Metabolic enzymes in immortalized versus parental human TIG-3 fibroblasts, second MRM panel

Normal human TIG-3 diploid fibroblasts were compared with a line derived from them that had been immortalized with hTERT and the SV40 large and small T antigens. A second targeted panel of metabolic enzymes was quantified by MRM against heavy-isotope-labelled recombinant protein standards.

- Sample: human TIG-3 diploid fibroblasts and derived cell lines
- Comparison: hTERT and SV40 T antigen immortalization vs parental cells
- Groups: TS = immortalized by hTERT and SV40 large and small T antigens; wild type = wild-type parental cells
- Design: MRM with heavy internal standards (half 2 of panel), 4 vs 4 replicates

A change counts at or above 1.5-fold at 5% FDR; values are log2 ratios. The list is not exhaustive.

Of 31 proteins tested, 1 was higher and none lower in “TS” than in “wild type”.

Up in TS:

| Gene name | Protein id | Name | Log2 fold change |
| --- | --- | --- | --- |
| PYGL | P06737 | Glycogen phosphorylase, liver form | +1.1 |

The liver isoform of glycogen phosphorylase, PYGL, is higher in the immortalized cells. PYGL releases glucose-1-phosphate from glycogen.